## YER130C (Zinc finger protein YER130C), Saccharomyces cerevisiae [P39959]

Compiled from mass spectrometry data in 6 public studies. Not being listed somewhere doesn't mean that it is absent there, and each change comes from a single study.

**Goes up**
- 42 °C for 60 min vs 25 °C, Hsf1-depleted Msn2/4-deleted cells — Saccharomyces cerevisiae cells — quantified only in Mutant pellet 42C (n=3)
- Hsf1 depletion with Msn2/Msn4 deletion vs wild type, at 42 °C for 60 min — Saccharomyces cerevisiae cells — quantified only in Mutant pellet 42C (n=3)
- 42 °C for 30 min vs 25 °C, Hsf1-depleted Msn2/4-deleted cells — Saccharomyces cerevisiae anchor-away strain cells — quantified only in Mutant 42C (n=3)
- Hsf1 depletion with Msn2/Msn4 deletion vs control strain, at 42 °C for 30 min — Saccharomyces cerevisiae anchor-away strain cells — quantified only in Mutant 42C (n=3)

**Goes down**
- Zeocin vs untreated, in wild-type cells — whole-cell extract of alpha-factor G1-arrested Saccharomyces cerevisiae cells — 1.5x (n=3)
- Zeocin vs untreated, in arp8 deletion cells — whole-cell extract of alpha-factor G1-arrested Saccharomyces cerevisiae cells — 1.9x (n=3)

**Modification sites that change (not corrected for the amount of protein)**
- S164 phosphorylation (P39959): rim15 deletion vs wild type, both treated with rapamycin for 1 h — Saccharomyces cerevisiae cells grown in synthetic dextrose complete medium — 3.3x lower (n=3)
- S164 phosphorylation (P39959): nocodazole mitotic arrest (90 min) vs early S-phase (30 min) after release from G1 — W303 Saccharomyces cerevisiae cells synchronized in G1 with alpha factor and released — 1.5x lower (n=3)
- S164 phosphorylation (P39959): nitrogen starvation vs exponential growth, wild type — Saccharomyces cerevisiae wild-type cells grown in synthetic dextrose complete medium — 7.5x lower (n=6)
- S329 phosphorylation (P39959): nitrogen starvation vs exponential growth, wild type — Saccharomyces cerevisiae wild-type cells grown in synthetic dextrose complete medium — 3.4x lower (n=6)
- S380 phosphorylation (P39959): nitrogen starvation vs exponential growth, wild type — Saccharomyces cerevisiae wild-type cells grown in synthetic dextrose complete medium — 2.6x lower (n=6)
- S88 phosphorylation (P39959): nitrogen starvation vs exponential growth, wild type — Saccharomyces cerevisiae wild-type cells grown in synthetic dextrose complete medium — 2.8x lower (n=6)
- S88 phosphorylation (P39959): starvation vs exponential growth — Saccharomyces cerevisiae BY4741 cells — quantified only in Exponential (n=2)